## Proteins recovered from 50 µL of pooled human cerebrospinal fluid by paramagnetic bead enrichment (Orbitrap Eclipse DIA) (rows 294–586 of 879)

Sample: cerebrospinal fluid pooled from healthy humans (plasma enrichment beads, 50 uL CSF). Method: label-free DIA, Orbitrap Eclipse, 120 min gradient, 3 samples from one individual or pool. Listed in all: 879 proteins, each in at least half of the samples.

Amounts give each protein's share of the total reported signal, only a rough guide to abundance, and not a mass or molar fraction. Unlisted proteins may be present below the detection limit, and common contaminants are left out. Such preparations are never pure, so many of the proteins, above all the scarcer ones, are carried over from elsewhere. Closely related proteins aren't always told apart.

| symbol | protein id | description | amount (%) |
| --- | --- | --- | --- |
| THY1 | P04216 | Thy-1 membrane glycoprotein | 0.024 |
| PEBP1 | P30086 | Phosphatidylethanolamine-binding protein 1 | 0.024 |
| MSN | P26038 | Moesin | 0.024 |
| IGKV1D-13/IGKV1-13 | A0A0B4J2D9 | Immunoglobulin kappa variable 1D-13 | 0.023 |
| SIRPA | P78324 | Tyrosine-protein phosphatase non-receptor type substrate 1 | 0.023 |
| SPOCK3 | Q9BQ16 | Testican-3 | 0.023 |
| APOB | P04114 | Apolipoprotein B-100 | 0.023 |
| MARCKS | P29966 | Myristoylated alanine-rich C-kinase substrate | 0.023 |
| FBLN5 | Q9UBX5 | Fibulin-5 | 0.023 |
| ATP6AP1 | Q15904 | V-type proton ATPase subunit S1 | 0.023 |
| LAMB2 | P55268 | Laminin subunit beta-2 | 0.023 |
| EPDR1 | Q9UM22 | Mammalian ependymin-related protein 1 | 0.023 |
| XYLT1 | Q86Y38 | Xylosyltransferase 1 | 0.022 |
| THBS4 | P35443 | Thrombospondin-4 | 0.022 |
| SPARC | P09486 | SPARC | 0.022 |
| WBP2 | Q969T9 | WW domain-binding protein 2 | 0.022 |
| LTBP1 | Q14766 | Latent-transforming growth factor beta-binding protein 1 | 0.022 |
| MAN1C1 | Q9NR34 | Mannosyl-oligosaccharide 1,2-alpha-mannosidase IC | 0.022 |
| OLFM1 | Q99784 | Noelin | 0.022 |
| ALDOC | P09972 | Fructose-bisphosphate aldolase C | 0.022 |
| GPX3 | P22352 | Glutathione peroxidase 3 | 0.022 |
| PTPRN | Q16849 | Receptor-type tyrosine-protein phosphatase-like N | 0.022 |
| NID1 | P14543 | Nidogen-1 | 0.022 |
| SLC39A10 | Q9ULF5 | Zinc transporter ZIP10 | 0.021 |
| CSF1R | P07333 | Macrophage colony-stimulating factor 1 receptor | 0.021 |
| ART3 | Q13508 | Ecto-ADP-ribosyltransferase 3 | 0.021 |
| NEGR1 | Q7Z3B1 | Neuronal growth regulator 1 | 0.021 |
| PLD4 | Q96BZ4 | 5'-3' exonuclease PLD4 | 0.021 |
| TMEM132C | Q8N3T6 | Transmembrane protein 132C | 0.021 |
| DCC | P43146 | Netrin receptor DCC | 0.021 |
| PAPLN | O95428 | Papilin | 0.021 |
| GAS6 | Q14393 | Growth arrest-specific protein 6 | 0.021 |
| FBLN2 | P98095 | Fibulin-2 | 0.021 |
| CNTNAP2 | Q9UHC6 | Contactin-associated protein-like 2 | 0.021 |
| SCG2 | P13521 | Secretogranin-2 | 0.021 |
| FUCA1 | P04066 | Tissue alpha-L-fucosidase | 0.021 |
| SNED1 | Q8TER0 | Sushi, nidogen and EGF-like domain-containing protein 1 | 0.02 |
| VSTM2A | Q8TAG5 | V-set and transmembrane domain-containing protein 2A | 0.02 |
| IGLL1 | P15814 | Immunoglobulin lambda-like polypeptide 1 | 0.02 |
| LAMB1 | P07942 | Laminin subunit beta-1 | 0.02 |
| HTRA1 | Q92743 | Serine protease HTRA1 | 0.02 |
| POMGNT1 | Q8WZA1 | Protein O-linked-mannose beta-1,2-N-acetylglucosaminyltransferase 1 | 0.02 |
| EPHA4 | P54764 | Ephrin type-A receptor 4 | 0.019 |
| C1QTNF4 | Q9BXJ3 | Complement C1q tumor necrosis factor-related protein 4 | 0.019 |
| SPOCK1 | Q08629 | Testican-1 | 0.019 |
| PFN1 | P07737 | Profilin-1 | 0.019 |
| NELL2 | Q99435 | Protein kinase C-binding protein NELL2 | 0.019 |
| GOLM2 | Q6P4E1 | Protein GOLM2 | 0.019 |
| NDRG4 | Q9ULP0 | Protein NDRG4 | 0.019 |
| CNTN4 | Q8IWV2 | Contactin-4 | 0.018 |
| HYOU1 | Q9Y4L1 | Hypoxia up-regulated protein 1 | 0.018 |
| SEMA3G | Q9NS98 | Semaphorin-3G | 0.018 |
| ADAMTS4 | O75173 | A disintegrin and metalloproteinase with thrombospondin motifs 4 | 0.018 |
| THBS1 | P07996 | Thrombospondin-1 | 0.018 |
| LRP11 | Q86VZ4 | Low-density lipoprotein receptor-related protein 11 | 0.018 |
| CANT1 | Q8WVQ1 | Soluble calcium-activated nucleotidase 1 | 0.018 |
| MGP | P08493 | Matrix Gla protein | 0.018 |
| IGFBP3 | P17936 | Insulin-like growth factor-binding protein 3 | 0.018 |
| BGN | P21810 | Biglycan | 0.018 |
| GALNT1 | Q10472 | Polypeptide N-acetylgalactosaminyltransferase 1 | 0.018 |
| LCAT | P04180 | Phosphatidylcholine-sterol acyltransferase | 0.018 |
| CTSS | P25774 | Cathepsin S | 0.018 |
| LBP | P18428 | Lipopolysaccharide-binding protein | 0.017 |
| GGH | Q92820 | Gamma-glutamyl hydrolase | 0.017 |
| SLITRK4 | Q8IW52 | SLIT and NTRK-like protein 4 | 0.017 |
| CADM3 | Q8N126 | Cell adhesion molecule 3 | 0.017 |
| CA4 | P22748 | Carbonic anhydrase 4 | 0.017 |
| NRP2 | O60462 | Neuropilin-2 | 0.017 |
| ABHD14A | Q9BUJ0 | Protein ABHD14A | 0.017 |
| NLGN2 | Q8NFZ4 | Neuroligin-2 | 0.017 |
| SERPINI1 | Q99574 | Neuroserpin | 0.017 |
| SELENBP1 | Q13228 | Methanethiol oxidase | 0.017 |
| RGMA | Q96B86 | Repulsive guidance molecule A | 0.016 |
| NDRG2 | Q9UN36 | Protein NDRG2 | 0.016 |
| GALNT2 | Q10471 | Polypeptide N-acetylgalactosaminyltransferase 2 | 0.016 |
| ASAH1 | Q13510 | Acid ceramidase | 0.016 |
| FAM20C | Q8IXL6 | Extracellular serine/threonine protein kinase FAM20C | 0.016 |
| ENO2 | P09104 | Gamma-enolase | 0.016 |
| SDF4 | Q9BRK5 | 45 kDa calcium-binding protein | 0.015 |
| GANAB | Q14697 | Neutral alpha-glucosidase AB | 0.015 |
| PCMT1 | P22061 | Protein-L-isoaspartate(D-aspartate) O-methyltransferase | 0.015 |
| VCAN | P13611 | Versican core protein | 0.015 |
| RGMB | Q6NW40 | Repulsive guidance molecule B | 0.015 |
| LRP1 | Q07954 | Prolow-density lipoprotein receptor-related protein 1 | 0.015 |
| LMAN1 | P49257 | Protein ERGIC-53 | 0.015 |
| GOT1 | P17174 | Aspartate aminotransferase, cytoplasmic | 0.015 |
| GOLM1 | Q8NBJ4 | Golgi membrane protein 1 | 0.015 |
| FBN1 | P35555 | Fibrillin-1 | 0.015 |
| EFEMP2 | O95967 | EGF-containing fibulin-like extracellular matrix protein 2 | 0.015 |
| MRC1 | P22897 | Macrophage mannose receptor 1 | 0.015 |
| CD55 | P08174 | Complement decay-accelerating factor | 0.015 |
| TPM3 | P06753 | Tropomyosin alpha-3 chain | 0.015 |
| VWC2 | Q2TAL6 | Brorin | 0.015 |
| IGHV1-2 | P23083 | Immunoglobulin heavy variable 1-2 | 0.014 |
| SLC38A10 | Q9HBR0 | Solute carrier family 38 member 10 | 0.014 |
| C4BPA | P04003 | C4b-binding protein alpha chain | 0.014 |
| NTNG1 | Q9Y2I2 | Netrin-G1 | 0.014 |
| CHI3L2 | Q15782 | Chitinase-3-like protein 2 | 0.014 |
| CDH13 | P55290 | Cadherin-13 | 0.014 |
| NRP1 | O14786 | Neuropilin-1 | 0.014 |
| COL6A2 | P12110 | Collagen alpha-2(VI) chain | 0.014 |
| IGLV7-46 | A0A075B6I9 | Immunoglobulin lambda variable 7-46 | 0.014 |
| CDH4 | P55283 | Cadherin-4 | 0.014 |
| CBLN1 | P23435 | Cerebellin-1 | 0.014 |
| MGAT2 | Q10469 | Alpha-1,6-mannosyl-glycoprotein 2-beta-N-acetylglucosaminyltransferase | 0.013 |
| CHAD | O15335 | Chondroadherin | 0.013 |
| VIM | P08670 | Vimentin | 0.013 |
| SLC5A5 | Q92911 | Sodium/iodide cotransporter | 0.013 |
| XXYLT1 | Q8NBI6 | Xyloside xylosyltransferase 1 | 0.013 |
| PGK2 | P07205 | Phosphoglycerate kinase 2 | 0.013 |
| GBA1 | P04062 | Lysosomal acid glucosylceramidase | 0.013 |
| CFL1 | P23528 | Cofilin-1 | 0.013 |
| IGHV3-72 | A0A0B4J1Y9 | Immunoglobulin heavy variable 3-72 | 0.012 |
| PRDX1 | Q06830 | Peroxiredoxin-1 | 0.012 |
| IGFBP2 | P18065 | Insulin-like growth factor-binding protein 2 | 0.012 |
| HMCN1 | Q96RW7 | Hemicentin-1 | 0.012 |
| CHRD | Q9H2X0 | Chordin | 0.012 |
| B3GNT2 | Q9NY97 | N-acetyllactosaminide beta-1,3-N-acetylglucosaminyltransferase 2 | 0.012 |
| BTD | P43251 | Biotinidase | 0.012 |
| SEMA3B | Q13214 | Semaphorin-3B | 0.012 |
| MEGF8 | Q7Z7M0 | Multiple epidermal growth factor-like domains protein 8 | 0.012 |
| RTN4RL2 | Q86UN3 | Reticulon-4 receptor-like 2 | 0.012 |
| CTSB | P07858 | Cathepsin B | 0.012 |
| CRP | P02741 | C-reactive protein | 0.012 |
| SIAE | Q9HAT2 | Sialate O-acetylesterase | 0.012 |
| FMOD | Q06828 | Fibromodulin | 0.012 |
| CLIC4 | Q9Y696 | Chloride intracellular channel protein 4 | 0.012 |
| PRKCSH | P14314 | Glucosidase 2 subunit beta | 0.012 |
| ABI3BP | Q7Z7G0 | Target of Nesh-SH3 | 0.012 |
| CD99L2 | Q8TCZ2 | CD99 antigen-like protein 2 | 0.012 |
| THSD4 | Q6ZMP0 | Thrombospondin type-1 domain-containing protein 4 | 0.012 |
| MMRN2 | Q9H8L6 | Multimerin-2 | 0.012 |
| LCP1 | P13796 | Plastin-2 | 0.011 |
| CLSTN2 | Q9H4D0 | Calsyntenin-2 | 0.011 |
| GALNT7 | Q86SF2 | N-acetylgalactosaminyltransferase 7 | 0.011 |
| HEXA | P06865 | Beta-hexosaminidase subunit alpha | 0.011 |
| H1-4/H1-3/H1-2 | P10412 | Histone H1.4 | 0.011 |
| ADA2 | Q9NZK5 | Adenosine deaminase 2 | 0.011 |
| B2M | P61769 | Beta-2-microglobulin | 0.011 |
| CA11 | O75493 | Carbonic anhydrase-related protein 11 | 0.011 |
| PPIA | P62937 | Peptidyl-prolyl cis-trans isomerase A | 0.011 |
| LGALS1 | P09382 | Galectin-1 | 0.011 |
| PCDH7 | O60245 | Protocadherin-7 | 0.011 |
| A1BG | P04217 | Alpha-1B-glycoprotein | 0.011 |
| COL4A2 | P08572 | Collagen alpha-2(IV) chain | 0.011 |
| MYOC | Q99972 | Myocilin | 0.011 |
| PPT1 | P50897 | Palmitoyl-protein thioesterase 1 | 0.011 |
| ISLR2 | Q6UXK2 | Immunoglobulin superfamily containing leucine-rich repeat protein 2 | 0.011 |
| C1RL | Q9NZP8 | Complement C1r subcomponent-like protein | 0.011 |
| PCDH17 | O14917 | Protocadherin-17 | 0.011 |
| ADGRB1 | O14514 | Adhesion G protein-coupled receptor B1 | 0.01 |
| VCL | P18206 | Vinculin | 0.01 |
| TNR | Q92752 | Tenascin-R | 0.01 |
| L1CAM | P32004 | Neural cell adhesion molecule L1 | 0.01 |
| ELN | P15502 | Elastin | 0.01 |
| COL14A1 | Q05707 | Collagen alpha-1(XIV) chain | 0.01 |
| CEL | P19835 | Bile salt-activated lipase | 0.01 |
| HSPA8 | P11142 | Heat shock cognate 71 kDa protein | 0.01 |
| HPR | P00739 | Haptoglobin-related protein | 0.0099 |
| SPINT1 | O43278 | Kunitz-type protease inhibitor 1 | 0.0099 |
| ATP1B1 | P05026 | Sodium/potassium-transporting ATPase subunit beta-1 | 0.0099 |
| GASK1B | Q6UWH4 | Golgi-associated kinase 1B | 0.0098 |
| PIK3IP1 | Q96FE7 | Phosphoinositide-3-kinase-interacting protein 1 | 0.0098 |
| PGAM1 | P18669 | Phosphoglycerate mutase 1 | 0.0097 |
| HSP90AA1 | P07900 | Heat shock protein HSP 90-alpha | 0.0097 |
| QSOX2 | Q6ZRP7 | Sulfhydryl oxidase 2 | 0.0097 |
| H4C1 | P62805 | Histone H4 | 0.0095 |
| HSPE1 | P61604 | 10 kDa heat shock protein, mitochondrial | 0.0095 |
| MDGA1 | Q8NFP4 | MAM domain-containing glycosylphosphatidylinositol anchor protein 1 | 0.0095 |
| IGHV1-69 | P01742 | Immunoglobulin heavy variable 1-69 | 0.0094 |
| YWHAZ | P63104 | 14-3-3 protein zeta/delta | 0.0094 |
| ORM2 | P19652 | Alpha-1-acid glycoprotein 2 | 0.0094 |
| CNTN3 | Q9P232 | Contactin-3 | 0.0093 |
| WDR1 | O75083 | WD repeat-containing protein 1 | 0.0093 |
| PLOD1 | Q02809 | Procollagen-lysine,2-oxoglutarate 5-dioxygenase 1 | 0.0092 |
| PARK7 | Q99497 | Parkinson disease protein 7 | 0.009 |
| SOD2 | P04179 | Superoxide dismutase [Mn], mitochondrial | 0.009 |
| MGAT5 | Q09328 | Alpha-1,6-mannosylglycoprotein 6-beta-N-acetylglucosaminyltransferase A | 0.009 |
| ITM2B | Q9Y287 | Integral membrane protein 2B | 0.009 |
| PROC | P04070 | Vitamin K-dependent protein C | 0.0089 |
| FSCN1 | Q16658 | Fascin | 0.0087 |
| AFM | P43652 | Afamin | 0.0087 |
| COL12A1 | Q99715 | Collagen alpha-1(XII) chain | 0.0086 |
| CLSTN3 | Q9BQT9 | Calsyntenin-3 | 0.0086 |
| SRPX | P78539 | Sushi repeat-containing protein SRPX | 0.0086 |
| MDH2 | P40926 | Malate dehydrogenase, mitochondrial | 0.0086 |
| LMAN2 | Q12907 | Vesicular integral-membrane protein VIP36 | 0.0086 |
| GAA | P10253 | Lysosomal alpha-glucosidase | 0.0085 |
| PLOD3 | O60568 | Multifunctional procollagen lysine hydroxylase and glycosyltransferase LH3 | 0.0084 |
| MMP14 | P50281 | Matrix metalloproteinase-14 | 0.0084 |
| PRAP1 | Q96NZ9 | Proline-rich acidic protein 1 | 0.0084 |
| COMP | P49747 | Cartilage oligomeric matrix protein | 0.0083 |
| MAN2A1 | Q16706 | Alpha-mannosidase 2 | 0.0083 |
| COL15A1 | P39059 | Collagen alpha-1(XV) chain | 0.0082 |
| CEMIP | Q8WUJ3 | Cell migration-inducing and hyaluronan-binding protein | 0.0082 |
| NPEPPS | P55786 | Puromycin-sensitive aminopeptidase | 0.0082 |
| LAMC3 | Q9Y6N6 | Laminin subunit gamma-3 | 0.0082 |
| DNAJC3 | Q13217 | DnaJ homolog subfamily C member 3 | 0.0082 |
| GOT2 | P00505 | Aspartate aminotransferase, mitochondrial | 0.0081 |
| KLK11 | Q9UBX7 | Kallikrein-11 | 0.0081 |
| B3GALNT1 | O75752 | UDP-GalNAc:beta-1,3-N-acetylgalactosaminyltransferase 1 | 0.0081 |
| CREG1 | O75629 | Protein CREG1 | 0.0081 |
| LAMA4 | Q16363 | Laminin subunit alpha-4 | 0.0081 |
| HSPA13 | P48723 | Heat shock 70 kDa protein 13 | 0.008 |
| VAPA | Q9P0L0 | Vesicle-associated membrane protein-associated protein A | 0.008 |
| GAP43 | P17677 | Neuromodulin | 0.0079 |
| H2BC12/H2BC12L/H2BC5/… | O60814 | Histone H2B type 1-K | 0.0078 |
| VCAM1 | P19320 | Vascular cell adhesion protein 1 | 0.0078 |
| LGI1 | O95970 | Leucine-rich glioma-inactivated protein 1 | 0.0078 |
| CD99 | P14209 | CD99 antigen | 0.0078 |
| TXN | P10599 | Thioredoxin | 0.0077 |
| CPN2 | P22792 | Carboxypeptidase N subunit 2 | 0.0077 |
| POSTN | Q15063 | Periostin | 0.0076 |
| CACNA2D3 | Q8IZS8 | Voltage-dependent calcium channel subunit alpha-2/delta-3 | 0.0076 |
| SEMA3C | Q99985 | Semaphorin-3C | 0.0075 |
| ROBO2 | Q9HCK4 | Roundabout homolog 2 | 0.0075 |
| DLD | P09622 | Dihydrolipoyl dehydrogenase, mitochondrial | 0.0075 |
| CKB | P12277 | Creatine kinase B-type | 0.0075 |
| TIMP4 | Q99727 | Metalloproteinase inhibitor 4 | 0.0074 |
| ST8SIA3 | O43173 | Alpha-N-acetylneuraminate alpha-2,8-sialyltransferase ST8SIA3 | 0.0073 |
| PDIA4 | P13667 | Protein disulfide-isomerase A4 | 0.0073 |
| ENPP6 | Q6UWR7 | Glycerophosphocholine cholinephosphodiesterase ENPP6 | 0.0073 |
| FSTL5 | Q8N475 | Follistatin-related protein 5 | 0.0073 |
| STMN1 | P16949 | Stathmin | 0.0073 |
| ASPH | Q12797 | Aspartyl/asparaginyl beta-hydroxylase | 0.0072 |
| CRYM | Q14894 | Ketimine reductase mu-crystallin | 0.0072 |
| PDIA6 | Q15084 | Protein disulfide-isomerase A6 | 0.0072 |
| B4GALT1 | P15291 | Beta-1,4-galactosyltransferase 1 | 0.0072 |
| TMEM132D | Q14C87 | Transmembrane protein 132D | 0.0071 |
| C1QA | P02745 | Complement C1q subcomponent subunit A | 0.0071 |
| PCDHAC2 | Q9Y5I4 | Protocadherin alpha-C2 | 0.0071 |
| NID2 | Q14112 | Nidogen-2 | 0.0071 |
| SORCS1 | Q8WY21 | VPS10 domain-containing receptor SorCS1 | 0.007 |
| ACTA2/ACTG2 | P62736 | Actin, aortic smooth muscle | 0.007 |
| ADAM23 | O75077 | Disintegrin and metalloproteinase domain-containing protein 23 | 0.007 |
| GPNMB | Q14956 | Transmembrane glycoprotein NMB | 0.007 |
| CTSA | P10619 | Lysosomal protective protein | 0.0069 |
| IGLV3-9/IGLV3-21 | A0A075B6K5 | Immunoglobulin lambda variable 3-9 | 0.0069 |
| HBD | P02042 | Hemoglobin subunit delta | 0.0069 |
| VSIG4 | Q9Y279 | V-set and immunoglobulin domain-containing protein 4 | 0.0068 |
| CDH5 | P33151 | Cadherin-5 | 0.0068 |
| CALB1 | P05937 | Calbindin | 0.0068 |
| MAN1B1 | Q9UKM7 | Endoplasmic reticulum mannosyl-oligosaccharide 1,2-alpha-mannosidase | 0.0068 |
| CBLN4 | Q9NTU7 | Cerebellin-4 | 0.0067 |
| CYCS | P99999 | Cytochrome c | 0.0067 |
| PCDHGC5 | Q9Y5F6 | Protocadherin gamma-C5 | 0.0067 |
| GSTP1 | P09211 | Glutathione S-transferase P | 0.0067 |
| SLITRK1 | Q96PX8 | SLIT and NTRK-like protein 1 | 0.0066 |
| GALNT18 | Q6P9A2 | Polypeptide N-acetylgalactosaminyltransferase 18 | 0.0066 |
| PODN | Q7Z5L7 | Podocan | 0.0066 |
| METRNL | Q641Q3 | Meteorin-like protein | 0.0066 |
| ALDH1A1 | P00352 | Aldehyde dehydrogenase 1A1 | 0.0065 |
| HEG1 | Q9ULI3 | Protein HEG homolog 1 | 0.0065 |
| F11 | P03951 | Coagulation factor XI | 0.0064 |
| PGLYRP2 | Q96PD5 | N-acetylmuramoyl-L-alanine amidase | 0.0064 |
| FETUB | Q9UGM5 | Fetuin-B | 0.0063 |
| SIL1 | Q9H173 | Nucleotide exchange factor SIL1 | 0.0063 |
| SMOC1 | Q9H4F8 | SPARC-related modular calcium-binding protein 1 | 0.0063 |
| ST6GALNAC1 | Q9NSC7 | Alpha-N-acetylgalactosaminide alpha-2,6-sialyltransferase 1 | 0.0062 |
| GALNT6 | Q8NCL4 | Polypeptide N-acetylgalactosaminyltransferase 6 | 0.0062 |
| MIA | Q16674 | Melanoma-derived growth regulatory protein | 0.0062 |
| F9 | P00740 | Coagulation factor IX | 0.0062 |
| CAMK2A | Q9UQM7 | Calcium/calmodulin-dependent protein kinase type II subunit alpha | 0.0062 |
| STX12 | Q86Y82 | Syntaxin-12 | 0.0062 |
| HSPA1A/HSPA1B | P0DMV8 | Heat shock 70 kDa protein 1A | 0.0061 |
| FGFR2 | P21802 | Fibroblast growth factor receptor 2 | 0.006 |
| GPI | P06744 | Glucose-6-phosphate isomerase | 0.006 |
| MSTN | O14793 | Growth/differentiation factor 8 | 0.006 |
| IGSF21 | Q96ID5 | Immunoglobulin superfamily member 21 | 0.006 |
| LAMA5 | O15230 | Laminin subunit alpha-5 | 0.0059 |
| VWF | P04275 | von Willebrand factor | 0.0059 |
| GDA | Q9Y2T3 | Guanine deaminase | 0.0059 |
| GSS | P48637 | Glutathione synthetase | 0.0059 |
| H1-5 | P16401 | Histone H1.5 | 0.0059 |
| ADGRL3 | Q9HAR2 | Adhesion G protein-coupled receptor L3 | 0.0059 |
| CAP1 | Q01518 | Adenylyl cyclase-associated protein 1 | 0.0058 |
| MATN2 | O00339 | Matrilin-2 | 0.0058 |
| TNC | P24821 | Tenascin | 0.0058 |
| IGHV3-38 | A0A0C4DH36 | Probable non-functional immunoglobulin heavy variable 3-38 | 0.0058 |
| LIPA | P38571 | Lysosomal acid lipase/cholesteryl ester hydrolase | 0.0057 |
| STX7 | O15400 | Syntaxin-7 | 0.0057 |
| SLC39A12 | Q504Y0 | Zinc transporter ZIP12 | 0.0057 |
| CHST15 | Q7LFX5 | Carbohydrate sulfotransferase 15 | 0.0057 |
| RAB15 | P59190 | Ras-related protein Rab-15 | 0.0056 |
| CPXM2 | Q8N436 | Inactive carboxypeptidase-like protein X2 | 0.0056 |
| TMEM132B | Q14DG7 | Transmembrane protein 132B | 0.0055 |
| MPO | P05164 | Myeloperoxidase | 0.0055 |
| MRC2 | Q9UBG0 | C-type mannose receptor 2 | 0.0055 |
| MAN1A2 | O60476 | Mannosyl-oligosaccharide 1,2-alpha-mannosidase IB | 0.0055 |
| NUCB2 | P80303 | Nucleobindin-2 | 0.0055 |
| TUBA1B/TUBA1C | P68363 | Tubulin alpha-1B chain | 0.0054 |
| EMILIN2 | Q9BXX0 | EMILIN-2 | 0.0054 |
| COL5A1 | P20908 | Collagen alpha-1(V) chain | 0.0054 |